Caenorhabditis elegans WBGene00002228, Kinesin motor domain-containing protein

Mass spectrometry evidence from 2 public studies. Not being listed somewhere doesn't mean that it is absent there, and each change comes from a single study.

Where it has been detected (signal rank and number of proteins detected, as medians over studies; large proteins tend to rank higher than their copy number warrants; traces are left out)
gravid adult	#460 of 3400 (1 study)

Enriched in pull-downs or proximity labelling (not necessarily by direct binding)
UNC-45-miniTurbo proximity labelling vs UNC-45-FLAG negative control [streptavidin pull-downs from young adult Caenorhabditis elegans with transgenes expressed in body wall muscle]: quantified only in UNC-45 miniTurbo (n=5)
UNC-45-miniTurbo proximity labelling vs muscle cytosolic TurboID [streptavidin pull-downs from young adult Caenorhabditis elegans with transgenes expressed in body wall muscle]: quantified only in UNC-45 miniTurbo (n=5)